**Zdhhc2 (Palmitoyltransferase ZDHHC2) in Mus musculus [P59267]**

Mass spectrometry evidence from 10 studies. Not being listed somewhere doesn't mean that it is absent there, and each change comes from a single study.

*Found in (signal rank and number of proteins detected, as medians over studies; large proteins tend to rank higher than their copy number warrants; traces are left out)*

  primary neurons | rank 2700 of 9200 (1 study)
  cortical neurons | rank 3200 of 8600 (1 study)
  pancreatic islets | rank 3400 of 7200 (2 studies, 3300 to 3500)
  retina | rank 3800 of 7300 (3 studies, 3500 to 4900)
  cerebral cortex | rank 5500 of 8600 (1 study)
  striatum | rank 5300 of 7800 (1 study)
  brain | rank 6000 of 9900 (1 study)

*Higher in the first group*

  pancreatic islets of female mice | beta-cell Vps41 knockout vs floxed control | 1.9× (n=3)

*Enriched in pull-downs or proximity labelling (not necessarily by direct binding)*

  biotinylated proteins captured from hippocampal CA1 pyramidal neurons of mice | PSD95 intrabody-TurboID vs control TurboID, wild-type mice, 6 months | quantified only in WT 6m PSD95 (n=4)